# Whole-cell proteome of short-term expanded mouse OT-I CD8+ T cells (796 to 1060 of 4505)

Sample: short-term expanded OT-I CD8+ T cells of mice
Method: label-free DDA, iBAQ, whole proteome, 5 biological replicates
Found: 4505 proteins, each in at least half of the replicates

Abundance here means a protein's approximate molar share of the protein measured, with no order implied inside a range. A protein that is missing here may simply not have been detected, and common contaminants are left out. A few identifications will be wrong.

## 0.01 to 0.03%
{"symbol": "Abcf2", "protein id": "Q99LE6", "protein name": "ATP-binding cassette sub-family F member 2"}
{"symbol": "Acly", "protein id": "Q91V92", "protein name": "ATP-citrate synthase"}
{"symbol": "Actl6a", "protein id": "Q9Z2N8", "protein name": "Actin-like protein 6A"}
{"symbol": "Adprh", "protein id": "P54923", "protein name": "ADP-ribosylhydrolase ARH1"}
{"symbol": "Adss2", "protein id": "P46664", "protein name": "Adenylosuccinate synthetase isozyme 2"}
{"symbol": "Akr1a1", "protein id": "Q9JII6", "protein name": "Aldo-keto reductase family 1 member A1"}
{"symbol": "Aldh18a1", "protein id": "Q9Z110", "protein name": "Delta-1-pyrroline-5-carboxylate synthase"}
{"symbol": "Aldh9a1", "protein id": "Q9JLJ2", "protein name": "4-trimethylaminobutyraldehyde dehydrogenase"}
{"symbol": "Anxa11", "protein id": "P97384", "protein name": "Annexin A11"}
{"symbol": "Arcn1", "protein id": "Q5XJY5", "protein name": "Coatomer subunit delta"}
{"symbol": "Atp1b3", "protein id": "P97370", "protein name": "Sodium/potassium-transporting ATPase subunit beta-3"}
{"symbol": "Atp6v0c", "protein id": "P63082", "protein name": "V-type proton ATPase 16 kDa proteolipid subunit c"}
{"symbol": "Atp6v1g1", "protein id": "Q9CR51", "protein name": "V-type proton ATPase subunit G 1"}
{"symbol": "Blmh", "protein id": "Q8R016", "protein name": "Bleomycin hydrolase"}
{"symbol": "Bzw1", "protein id": "Q9CQC6", "protein name": "eIF5-mimic protein 2"}
{"symbol": "Calu", "protein id": "O35887", "protein name": "Calumenin"}
{"symbol": "Capns1", "protein id": "O88456", "protein name": "Calpain small subunit 1"}
{"symbol": "Cat", "protein id": "Q542K4", "protein name": "Catalase"}
{"symbol": "Cd2bp2", "protein id": "Q9CWK3", "protein name": "CD2 antigen cytoplasmic tail-binding protein 2"}
{"symbol": "Cd3g", "protein id": "P11942", "protein name": "T-cell surface glycoprotein CD3 gamma chain"}
{"symbol": "Cd48", "protein id": "P18181", "protein name": "CD48 antigen"}
{"symbol": "Cd8b", "protein id": "P10300", "protein name": "T-cell surface glycoprotein CD8 beta chain"}
{"symbol": "Cfdp1", "protein id": "O88271", "protein name": "Craniofacial development protein 1"}
{"symbol": "Chd4", "protein id": "Q6PDQ2", "protein name": "Chromodomain-helicase-DNA-binding protein 4"}
{"symbol": "Cisd1", "protein id": "Q91WS0", "protein name": "CDGSH iron-sulfur domain-containing protein 1"}
{"symbol": "Clns1a", "protein id": "Q61189", "protein name": "Methylosome subunit pICln"}
{"symbol": "Cope", "protein id": "O89079", "protein name": "Coatomer subunit epsilon"}
{"symbol": "Cops8", "protein id": "Q8VBV7", "protein name": "COP9 signalosome complex subunit 8"}
{"symbol": "Coro1b", "protein id": "Q9WUM3", "protein name": "Coronin-1B"}
{"symbol": "Coro1c", "protein id": "Q9WUM4", "protein name": "Coronin-1C"}
{"symbol": "Cox6b1", "protein id": "P56391", "protein name": "Cytochrome c oxidase subunit 6B1"}
{"symbol": "Cpsf6", "protein id": "Q6NVF9", "protein name": "Cleavage and polyadenylation specificity factor subunit 6"}
{"symbol": "Crkl", "protein id": "P47941", "protein name": "Crk-like protein"}
{"symbol": "Cse1l", "protein id": "Q9ERK4", "protein name": "Exportin-2"}
{"symbol": "Csk", "protein id": "P41241", "protein name": "Tyrosine-protein kinase CSK"}
{"symbol": "Csnk2b", "protein id": "P67871", "protein name": "Casein kinase II subunit beta"}
{"symbol": "Csrp1", "protein id": "P97315", "protein name": "Cysteine and glycine-rich protein 1"}
{"symbol": "Ctsd", "protein id": "P18242", "protein name": "Cathepsin D"}
{"symbol": "Dazap1", "protein id": "Q9JII5", "protein name": "DAZ-associated protein 1"}
{"symbol": "Ddost", "protein id": "O54734", "protein name": "Dolichyl-diphosphooligosaccharide--protein glycosyltransferase 48 kDa subunit"}
{"symbol": "Ddx1", "protein id": "Q91VR5", "protein name": "ATP-dependent RNA helicase DDX1"}
{"symbol": "Ddx19a", "protein id": "Q61655", "protein name": "ATP-dependent RNA helicase DDX19A"}
{"symbol": "Ddx46", "protein id": "Q569Z5", "protein name": "Probable ATP-dependent RNA helicase DDX46"}
{"symbol": "Dnaja2", "protein id": "Q9QYJ0", "protein name": "DnaJ homolog subfamily A member 2"}
{"symbol": "Dnajb11", "protein id": "Q99KV1", "protein name": "DnaJ homolog subfamily B member 11"}
{"symbol": "Dnm2", "protein id": "P39054", "protein name": "Dynamin-2"}
{"symbol": "Dock2", "protein id": "Q8C3J5", "protein name": "Dedicator of cytokinesis protein 2"}
{"symbol": "Dynlrb1", "protein id": "P62627", "protein name": "Dynein light chain roadblock-type 1"}
{"symbol": "Edf1", "protein id": "Q9JMG1", "protein name": "Endothelial differentiation-related factor 1"}
{"symbol": "Eef1e1", "protein id": "Q9D1M4", "protein name": "Eukaryotic translation elongation factor 1 epsilon-1"}
{"symbol": "Eif2a", "protein id": "Q8BJW6", "protein name": "Eukaryotic translation initiation factor 2A"}
{"symbol": "Eif3j2", "protein id": "Q66JS6", "protein name": "Eukaryotic translation initiation factor 3 subunit J-B"}
{"symbol": "Eif3k", "protein id": "Q9DBZ5", "protein name": "Eukaryotic translation initiation factor 3 subunit K"}
{"symbol": "Elf1", "protein id": "Q60775", "protein name": "ETS-related transcription factor Elf-1"}
{"symbol": "Elmo1", "protein id": "Q8BPU7", "protein name": "Engulfment and cell motility protein 1"}
{"symbol": "Emb", "protein id": "P21995", "protein name": "Embigin"}
{"symbol": "Emd", "protein id": "O08579", "protein name": "Emerin"}
{"symbol": "Etf1", "protein id": "Q8BWY3", "protein name": "Eukaryotic peptide chain release factor subunit 1"}
{"symbol": "Fam162a", "protein id": "Q9D6U8", "protein name": "Protein FAM162A"}
{"symbol": "Farsa", "protein id": "Q8C0C7", "protein name": "Phenylalanine--tRNA ligase alpha subunit"}
{"symbol": "Farsb", "protein id": "Q9WUA2", "protein name": "Phenylalanine--tRNA ligase beta subunit"}
{"symbol": "Fh", "protein id": "P97807", "protein name": "Fumarate hydratase, mitochondrial"}
{"symbol": "Fis1", "protein id": "Q9CQ92", "protein name": "Mitochondrial fission 1 protein"}
{"symbol": "Fkbp5", "protein id": "Q64378", "protein name": "Peptidyl-prolyl cis-trans isomerase FKBP5"}
{"symbol": "Fmnl1", "protein id": "Q9JL26", "protein name": "Formin-like protein 1"}
{"symbol": "Frg1", "protein id": "P97376", "protein name": "Protein FRG1"}
{"symbol": "Fyb1", "protein id": "O35601", "protein name": "FYN-binding protein 1"}
{"symbol": "Gimap9", "protein id": "G3X987", "protein name": "GTPase IMAP family member 9"}
{"symbol": "Glod4", "protein id": "Q9CPV4", "protein name": "Glyoxalase domain-containing protein 4"}
{"symbol": "Glrx3", "protein id": "Q9CQM9", "protein name": "Glutaredoxin-3"}
{"symbol": "Gls", "protein id": "D3Z7P3", "protein name": "Glutaminase kidney isoform, mitochondrial"}
{"symbol": "Gmps", "protein id": "Q3THK7", "protein name": "GMP synthase [glutamine-hydrolyzing]"}
{"symbol": "Gspt1", "protein id": "Q8R050", "protein name": "Eukaryotic peptide chain release factor GTP-binding subunit ERF3A"}
{"symbol": "H1-0", "protein id": "P10922", "protein name": "Histone H1.0"}
{"symbol": "H2bu2/H2bc26/H2bc21", "protein id": "Q9D2U9", "protein name": "H2B.U histone 2"}
{"symbol": "Hars1", "protein id": "Q61035", "protein name": "Histidine--tRNA ligase, cytoplasmic"}
{"symbol": "Hat1", "protein id": "Q8BY71", "protein name": "Histone acetyltransferase type B catalytic subunit"}
{"symbol": "Hnrnpul2", "protein id": "Q00PI9", "protein name": "Heterogeneous nuclear ribonucleoprotein U-like protein 2"}
{"symbol": "Hsph1", "protein id": "Q61699", "protein name": "Heat shock protein 105 kDa"}
{"symbol": "Ifi35", "protein id": "Q9D8C4", "protein name": "Interferon-induced 35 kDa protein homolog"}
{"symbol": "Ikzf1", "protein id": "Q03267", "protein name": "DNA-binding protein Ikaros"}
{"symbol": "Ipo5", "protein id": "Q8BKC5", "protein name": "Importin-5"}
{"symbol": "Irgm1", "protein id": "Q60766", "protein name": "Immunity-related GTPase family M protein 1"}
{"symbol": "Itgal", "protein id": "P24063", "protein name": "Integrin alpha-L"}
{"symbol": "Itpa", "protein id": "Q9D892", "protein name": "Inosine triphosphate pyrophosphatase"}
{"symbol": "Lap3", "protein id": "Q9CPY7", "protein name": "Cytosol aminopeptidase"}
{"symbol": "Lars1", "protein id": "Q8BMJ2", "protein name": "Leucine--tRNA ligase, cytoplasmic"}
{"symbol": "Lcp2", "protein id": "Q60787", "protein name": "Lymphocyte cytosolic protein 2"}
{"symbol": "Lonp1", "protein id": "Q8CGK3", "protein name": "Lon protease homolog, mitochondrial"}
{"symbol": "Lsm2", "protein id": "O35900", "protein name": "U6 snRNA-associated Sm-like protein LSm2"}
{"symbol": "Lsm8", "protein id": "Q6ZWM4", "protein name": "U6 snRNA-associated Sm-like protein LSm8"}
{"symbol": "Lyar", "protein id": "Q08288", "protein name": "Cell growth-regulating nucleolar protein"}
{"symbol": "Map2k1", "protein id": "P31938", "protein name": "Dual specificity mitogen-activated protein kinase kinase 1"}
{"symbol": "Mapk14", "protein id": "P47811", "protein name": "Mitogen-activated protein kinase 14"}
{"symbol": "Mix23", "protein id": "Q8R3Q6", "protein name": "Protein MIX23"}
{"symbol": "Mnd1", "protein id": "Q8K396", "protein name": "Meiotic nuclear division protein 1 homolog"}
{"symbol": "Mrps21", "protein id": "P58059", "protein name": "Small ribosomal subunit protein bS21m"}
{"symbol": "Myg1", "protein id": "Q9JK81", "protein name": "MYG1 exonuclease"}
{"symbol": "Naa10", "protein id": "Q9QY36", "protein name": "N-alpha-acetyltransferase 10"}
{"symbol": "Nampt", "protein id": "Q99KQ4", "protein name": "Nicotinamide phosphoribosyltransferase"}
{"symbol": "Ndufa12", "protein id": "Q7TMF3", "protein name": "NADH dehydrogenase [ubiquinone] 1 alpha subcomplex subunit 12"}
{"symbol": "Ndufa13", "protein id": "Q9ERS2", "protein name": "NADH dehydrogenase [ubiquinone] 1 alpha subcomplex subunit 13"}
{"symbol": "Ndufa5", "protein id": "Q9CPP6", "protein name": "NADH dehydrogenase [ubiquinone] 1 alpha subcomplex subunit 5"}
{"symbol": "Ndufb3", "protein id": "Q9CQZ6", "protein name": "NADH dehydrogenase [ubiquinone] 1 beta subcomplex subunit 3"}
{"symbol": "Nfya", "protein id": "P23708", "protein name": "Nuclear transcription factor Y subunit alpha"}
{"symbol": "Nhp2", "protein id": "Q9CRB2", "protein name": "H/ACA ribonucleoprotein complex subunit 2"}
{"symbol": "Nifk", "protein id": "Q91VE6", "protein name": "MKI67 FHA domain-interacting nucleolar phosphoprotein"}
{"symbol": "Nol7", "protein id": "Q9D7Z3", "protein name": "U3 small nucleolar RNA-associated protein NOL7"}
{"symbol": "Nolc1", "protein id": "E9Q5C9", "protein name": "Nucleolar and coiled-body phosphoprotein 1"}
{"symbol": "Nop16", "protein id": "Q9CPT5", "protein name": "Nucleolar protein 16"}
{"symbol": "Nop2", "protein id": "Q922K7", "protein name": "28S rRNA (cytosine-C(5))-methyltransferase"}
{"symbol": "Npc2", "protein id": "Q9Z0J0", "protein name": "NPC intracellular cholesterol transporter 2"}
{"symbol": "Nsun2", "protein id": "Q1HFZ0", "protein name": "RNA cytosine C(5)-methyltransferase NSUN2"}
{"symbol": "Nubp2", "protein id": "Q9R061", "protein name": "Cytosolic Fe-S cluster assembly factor NUBP2"}
{"symbol": "Nucb1", "protein id": "Q02819", "protein name": "Nucleobindin-1"}
{"symbol": "Numa1", "protein id": "E9Q7G0", "protein name": "Nuclear mitotic apparatus protein 1"}
{"symbol": "Nutf2", "protein id": "P61971", "protein name": "Nuclear transport factor 2"}
{"symbol": "Ogdh", "protein id": "Q60597", "protein name": "2-oxoglutarate dehydrogenase complex component E1"}
{"symbol": "Ola1", "protein id": "Q9CZ30", "protein name": "Obg-like ATPase 1"}
{"symbol": "Pabpc4", "protein id": "Q91YZ8", "protein name": "Polyadenylate-binding protein"}
{"symbol": "Pabpn1", "protein id": "Q8CCS6", "protein name": "Polyadenylate-binding protein 2"}
{"symbol": "Pafah1b1", "protein id": "P63005", "protein name": "Platelet-activating factor acetylhydrolase IB subunit beta"}
{"symbol": "Pafah1b2", "protein id": "Q61206", "protein name": "Platelet-activating factor acetylhydrolase IB subunit alpha2"}
{"symbol": "Parp1", "protein id": "P11103", "protein name": "Poly [ADP-ribose] polymerase 1"}
{"symbol": "Pcyt2", "protein id": "Q922E4", "protein name": "Ethanolamine-phosphate cytidylyltransferase"}
{"symbol": "Pdcd10", "protein id": "Q8VE70", "protein name": "Programmed cell death protein 10"}
{"symbol": "Pdha1", "protein id": "P35486", "protein name": "Pyruvate dehydrogenase E1 component subunit alpha, somatic form, mitochondrial"}
{"symbol": "Pgm1", "protein id": "Q9D0F9", "protein name": "Phosphoglucomutase-1"}
{"symbol": "Phf5a", "protein id": "P83870", "protein name": "PHD finger-like domain-containing protein 5A"}
{"symbol": "Pnp", "protein id": "P23492", "protein name": "Purine nucleoside phosphorylase"}
{"symbol": "Ppp2cb/Ppp2ca", "protein id": "P62715", "protein name": "Serine/threonine-protein phosphatase 2A catalytic subunit beta isoform"}
{"symbol": "Prmt1", "protein id": "Q9JIF0", "protein name": "Protein arginine N-methyltransferase 1"}
{"symbol": "Prpf31", "protein id": "Q8CCF0", "protein name": "U4/U6 small nuclear ribonucleoprotein Prp31"}
{"symbol": "Psmb7", "protein id": "P70195", "protein name": "Proteasome subunit beta type-7"}
{"symbol": "Psmd1", "protein id": "Q3TXS7", "protein name": "26S proteasome non-ATPase regulatory subunit 1"}
{"symbol": "Psmd8", "protein id": "Q9CX56", "protein name": "26S proteasome non-ATPase regulatory subunit 8"}
{"symbol": "Psmg3", "protein id": "Q9CZH3", "protein name": "Proteasome assembly chaperone 3"}
{"symbol": "Pspc1", "protein id": "Q8R326", "protein name": "Paraspeckle component 1"}
{"symbol": "Psph", "protein id": "Q99LS3", "protein name": "Phosphoserine phosphatase"}
{"symbol": "Ptprcap", "protein id": "Q64697", "protein name": "Protein tyrosine phosphatase receptor type C-associated protein"}
{"symbol": "Purb", "protein id": "O35295", "protein name": "Transcriptional regulator protein Pur-beta"}
{"symbol": "Pycr2", "protein id": "Q922Q4", "protein name": "Pyrroline-5-carboxylate reductase 2"}
{"symbol": "Pym1", "protein id": "Q8CHP5", "protein name": "Partner of Y14 and mago"}
{"symbol": "Qars1", "protein id": "Q8BML9", "protein name": "Glutamine--tRNA ligase"}
{"symbol": "Qdpr", "protein id": "Q8BVI4", "protein name": "Dihydropteridine reductase"}
{"symbol": "Reep5", "protein id": "Q9CQG4", "protein name": "Receptor expression-enhancing protein"}
{"symbol": "Rfc2", "protein id": "Q9WUK4", "protein name": "Replication factor C subunit 2"}
{"symbol": "Riox2", "protein id": "Q8CD15", "protein name": "Ribosomal oxygenase 2"}
{"symbol": "Rnaseh2b", "protein id": "Q80ZV0", "protein name": "Ribonuclease H2 subunit B"}
{"symbol": "Rnh1", "protein id": "Q91VI7", "protein name": "Ribonuclease inhibitor"}
{"symbol": "Rprd1b", "protein id": "Q9CSU0", "protein name": "Regulation of nuclear pre-mRNA domain-containing protein 1B"}
{"symbol": "S100a6", "protein id": "P14069", "protein name": "Protein S100-A6"}
{"symbol": "Sap18", "protein id": "O55128", "protein name": "Histone deacetylase complex subunit SAP18"}
{"symbol": "Sdf2l1", "protein id": "Q9ESP1", "protein name": "Stromal cell-derived factor 2-like protein 1"}
{"symbol": "Sec11a", "protein id": "Q9R0P6", "protein name": "Signal peptidase complex catalytic subunit SEC11A"}
{"symbol": "Sec22b", "protein id": "O08547", "protein name": "Vesicle-trafficking protein SEC22b"}
{"symbol": "Sec61g", "protein id": "P60060", "protein name": "Protein transport protein Sec61 subunit gamma"}
{"symbol": "Sf3b6", "protein id": "P59708", "protein name": "Splicing factor 3B subunit 6"}
{"symbol": "Sh3bgrl", "protein id": "Q9JJU8", "protein name": "Adapter Sh3bgrl"}
{"symbol": "Sh3gl1", "protein id": "Q62419", "protein name": "Endophilin-A2"}
{"symbol": "Shmt1", "protein id": "P50431", "protein name": "Serine hydroxymethyltransferase, cytosolic"}
{"symbol": "Skp1", "protein id": "Q9WTX5", "protein name": "S-phase kinase-associated protein 1"}
{"symbol": "Slc25a12", "protein id": "Q8BH59", "protein name": "Electrogenic aspartate/glutamate antiporter SLC25A12, mitochondrial"}
{"symbol": "Slirp", "protein id": "Q9D8T7", "protein name": "SRA stem-loop-interacting RNA-binding protein, mitochondrial"}
{"symbol": "Smc1a", "protein id": "Q9CU62", "protein name": "Structural maintenance of chromosomes protein 1A"}
{"symbol": "Smc3", "protein id": "Q9CW03", "protein name": "Structural maintenance of chromosomes protein 3"}
{"symbol": "Snrpc", "protein id": "Q62241", "protein name": "U1 small nuclear ribonucleoprotein C"}
{"symbol": "Snx3", "protein id": "O70492", "protein name": "Sorting nexin-3"}
{"symbol": "Sp100", "protein id": "O35892", "protein name": "Nuclear autoantigen Sp-100"}
{"symbol": "Sp110", "protein id": "Q8BVK9", "protein name": "Sp110 nuclear body protein"}
{"symbol": "Sptan1", "protein id": "P16546", "protein name": "Spectrin alpha chain, non-erythrocytic 1"}
{"symbol": "Sptbn1", "protein id": "Q62261", "protein name": "Spectrin beta chain, non-erythrocytic 1"}
{"symbol": "Srp14", "protein id": "P16254", "protein name": "Signal recognition particle 14 kDa protein"}
{"symbol": "Srsf11", "protein id": "Q3UIX4", "protein name": "Serine and arginine-rich splicing factor 11"}
{"symbol": "Ssr3", "protein id": "Q9DCF9", "protein name": "Translocon-associated protein subunit gamma"}
{"symbol": "Stat3", "protein id": "P42227", "protein name": "Signal transducer and activator of transcription 3"}
{"symbol": "Stk10", "protein id": "O55098", "protein name": "Serine/threonine-protein kinase 10"}
{"symbol": "Stoml2", "protein id": "Q99JB2", "protein name": "Stomatin-like protein 2, mitochondrial"}
{"symbol": "Supt4h1b/Supt4h1a", "protein id": "Q9Z199", "protein name": "Transcription elongation factor SPT4-B"}
{"symbol": "Tap1", "protein id": "P21958", "protein name": "Antigen peptide transporter 1"}
{"symbol": "Tcof1", "protein id": "O08784", "protein name": "Treacle protein"}
{"symbol": "Tecr", "protein id": "Q9CY27", "protein name": "Very-long-chain enoyl-CoA reductase"}
{"symbol": "Tes", "protein id": "P47226", "protein name": "Testin"}
{"symbol": "Themis", "protein id": "Q8BGW0", "protein name": "Protein THEMIS"}
{"symbol": "Timm13", "protein id": "P62075", "protein name": "Mitochondrial import inner membrane translocase subunit Tim13"}
{"symbol": "Tmprss11b", "protein id": "Q14C59", "protein name": "Transmembrane protease serine 11B-like protein"}
{"symbol": "Tmsb15b1", "protein id": "A2AF33", "protein name": "Thymosin beta"}
{"symbol": "Tpr", "protein id": "F6ZDS4", "protein name": "Nucleoprotein TPR"}
{"symbol": "Trmt112", "protein id": "Q9DCG9", "protein name": "Multifunctional methyltransferase subunit TRM112-like protein"}
{"symbol": "Twf2", "protein id": "Q9Z0P5", "protein name": "Twinfilin-2"}
{"symbol": "Txndc12", "protein id": "Q9CQU0", "protein name": "Thioredoxin domain-containing protein 12"}
{"symbol": "Ube2m", "protein id": "P61082", "protein name": "NEDD8-conjugating enzyme Ubc12"}
{"symbol": "Ubtf", "protein id": "P25976", "protein name": "Nucleolar transcription factor 1"}
{"symbol": "Uchl3/Uchl4", "protein id": "Q9JKB1", "protein name": "Ubiquitin carboxyl-terminal hydrolase isozyme L3"}
{"symbol": "Uchl5", "protein id": "Q9WUP7", "protein name": "Ubiquitin carboxyl-terminal hydrolase isozyme L5"}
{"symbol": "Upf1", "protein id": "Q9EPU0", "protein name": "Regulator of nonsense transcripts 1"}
{"symbol": "Usp14", "protein id": "Q9JMA1", "protein name": "Ubiquitin carboxyl-terminal hydrolase 14"}
{"symbol": "Usp5", "protein id": "P56399", "protein name": "Ubiquitin carboxyl-terminal hydrolase 5"}
{"symbol": "Was", "protein id": "P70315", "protein name": "Actin nucleation-promoting factor WAS"}
{"symbol": "Wdr3", "protein id": "Q8BHB4", "protein name": "WD repeat-containing protein 3"}
{"symbol": "Wdr5", "protein id": "P61965", "protein name": "WD repeat-containing protein 5"}
{"symbol": "Wipf1", "protein id": "Q8K1I7", "protein name": "WAS/WASL-interacting protein family member 1"}
{"symbol": "Xpo1", "protein id": "Q6P5F9", "protein name": "Exportin-1"}
{"symbol": "Zap70", "protein id": "P43404", "protein name": "Tyrosine-protein kinase ZAP-70"}
{"symbol": "Znf207", "protein id": "Q9JMD0", "protein name": "BUB3-interacting and GLEBS motif-containing protein ZNF207"}

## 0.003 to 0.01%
{"gene": "Abcf1", "accession": "Q6P542", "protein": "ATP-binding cassette sub-family F member 1"}
{"gene": "Actr1a", "accession": "P61164", "protein": "Alpha-centractin"}
{"gene": "Add1", "accession": "Q9QYC0", "protein": "Alpha-adducin"}
{"gene": "Adh5", "accession": "P28474", "protein": "Alcohol dehydrogenase class-3"}
{"gene": "Anxa7", "accession": "Q07076", "protein": "Annexin A7"}
{"gene": "B4galnt1", "accession": "Q09200", "protein": "Beta-1,4 N-acetylgalactosaminyltransferase 1"}
{"gene": "Cdc42se2", "accession": "Q8BGH7", "protein": "CDC42 small effector protein 2"}
{"gene": "Cetn2", "accession": "Q9R1K9", "protein": "Centrin-2"}
{"gene": "Clint1", "accession": "Q99KN9", "protein": "Clathrin interactor 1"}
{"gene": "Clpp", "accession": "O88696", "protein": "ATP-dependent Clp protease proteolytic subunit, mitochondrial"}
{"gene": "Copa", "accession": "Q8CIE6", "protein": "Coatomer subunit alpha"}
{"gene": "Cops4", "accession": "O88544", "protein": "COP9 signalosome complex subunit 4"}
{"gene": "Dctn2", "accession": "Q99KJ8", "protein": "Dynactin subunit 2"}
{"gene": "Dnajc7", "accession": "Q9QYI3", "protein": "DnaJ homolog subfamily C member 7"}
{"gene": "Glo1", "accession": "Q9CPU0", "protein": "Lactoylglutathione lyase"}
{"gene": "Gnb1", "accession": "P62874", "protein": "Guanine nucleotide-binding protein G(I)/G(S)/G(T) subunit beta-1"}
{"gene": "Grk2", "accession": "Q99MK8", "protein": "Beta-adrenergic receptor kinase 1"}
{"gene": "Hnrnpr", "accession": "Q8VHM5", "protein": "Heterogeneous nuclear ribonucleoprotein Q"}
{"gene": "Hnrnpul1", "accession": "Q8VDM6", "protein": "Heterogeneous nuclear ribonucleoprotein U-like protein 1"}
{"gene": "Hsd17b12", "accession": "O70503", "protein": "Very-long-chain 3-oxoacyl-CoA reductase"}
{"gene": "Ik", "accession": "Q9Z1M8", "protein": "Protein Red"}
{"gene": "Kcnab2", "accession": "P62482", "protein": "Voltage-gated potassium channel subunit beta-2"}
{"gene": "Lrrc47", "accession": "Q505F5", "protein": "Leucine-rich repeat-containing protein 47"}
{"gene": "M6pr", "accession": "P24668", "protein": "Cation-dependent mannose-6-phosphate receptor"}
{"gene": "Mrto4", "accession": "Q9D0I8", "protein": "mRNA turnover protein 4 homolog"}
{"gene": "Ndufa7", "accession": "Q9Z1P6", "protein": "NADH dehydrogenase [ubiquinone] 1 alpha subcomplex subunit 7"}
{"gene": "Ndufc2", "accession": "Q9CQ54", "protein": "NADH dehydrogenase [ubiquinone] 1 subunit C2"}
{"gene": "Ndufs3", "accession": "Q9DCT2", "protein": "NADH dehydrogenase [ubiquinone] iron-sulfur protein 3, mitochondrial"}
{"gene": "Ndufv2", "accession": "Q9D6J6", "protein": "NADH dehydrogenase [ubiquinone] flavoprotein 2, mitochondrial"}
{"gene": "Nras/Hras/Kras", "accession": "P08556", "protein": "GTPase NRas"}
{"gene": "Nup35", "accession": "Q8R4R6", "protein": "Nucleoporin NUP35"}
{"gene": "Oat", "accession": "P29758", "protein": "Ornithine aminotransferase, mitochondrial"}
{"gene": "Pfas", "accession": "Q5SUR0", "protein": "Phosphoribosylformylglycinamidine synthase"}
{"gene": "Pin4", "accession": "Q9CWW6", "protein": "Peptidyl-prolyl cis-trans isomerase NIMA-interacting 4"}
{"gene": "Plin3", "accession": "Q9DBG5", "protein": "Perilipin-3"}
{"gene": "Ppih", "accession": "Q9D868", "protein": "Peptidyl-prolyl cis-trans isomerase H"}
{"gene": "Ppp1r7", "accession": "Q3UM45", "protein": "Protein phosphatase 1 regulatory subunit 7"}
{"gene": "Prkacb", "accession": "P68181", "protein": "cAMP-dependent protein kinase catalytic subunit beta"}
{"gene": "Prpf40a", "accession": "Q9R1C7", "protein": "Pre-mRNA-processing factor 40 homolog A"}
{"gene": "Prpf8", "accession": "Q99PV0", "protein": "Pre-mRNA-processing-splicing factor 8"}
{"gene": "Psmd9", "accession": "Q9CR00", "protein": "26S proteasome non-ATPase regulatory subunit 9"}
{"gene": "Rab8a", "accession": "P55258", "protein": "Ras-related protein Rab-8A"}
{"gene": "Ranbp3", "accession": "Q9CT10", "protein": "Ran-binding protein 3"}
{"gene": "Rnaseh2c", "accession": "Q9CQ18", "protein": "Ribonuclease H2 subunit C"}
{"gene": "Rps6ka1", "accession": "P18653", "protein": "Ribosomal protein S6 kinase alpha-1"}
{"gene": "Scamp3", "accession": "O35609", "protein": "Secretory carrier-associated membrane protein 3"}
{"gene": "Sgta", "accession": "Q8BJU0", "protein": "Small glutamine-rich tetratricopeptide repeat-containing protein alpha"}
{"gene": "Snx1", "accession": "Q9WV80", "protein": "Sorting nexin-1"}
{"gene": "Srp9", "accession": "P49962", "protein": "Signal recognition particle 9 kDa protein"}
{"gene": "Srrt", "accession": "Q99MR6", "protein": "Serrate RNA effector molecule homolog"}
{"gene": "Tmx1", "accession": "Q8VBT0", "protein": "Thioredoxin-related transmembrane protein 1"}
{"gene": "Trbc1", "accession": "P01852", "protein": "T-cell receptor beta-1 chain C region"}
{"gene": "U2af1", "accession": "Q9D883", "protein": "Splicing factor U2AF 35 kDa subunit"}
{"gene": "Ubxn1", "accession": "Q922Y1", "protein": "UBX domain-containing protein 1"}
{"gene": "Uqcrfs1", "accession": "Q9CR68", "protein": "Cytochrome b-c1 complex subunit Rieske, mitochondrial"}
{"gene": "Vamp8", "accession": "O70404", "protein": "Vesicle-associated membrane protein 8"}
{"gene": "Vps25", "accession": "Q9CQ80", "protein": "Vacuolar protein-sorting-associated protein 25"}
{"gene": "Vrk1", "accession": "Q80X41", "protein": "Serine/threonine-protein kinase VRK1"}
{"gene": "Xrn2", "accession": "Q9DBR1", "protein": "5'-3' exoribonuclease 2"}
{"gene": "Zyx", "accession": "Q62523", "protein": "Zyxin"}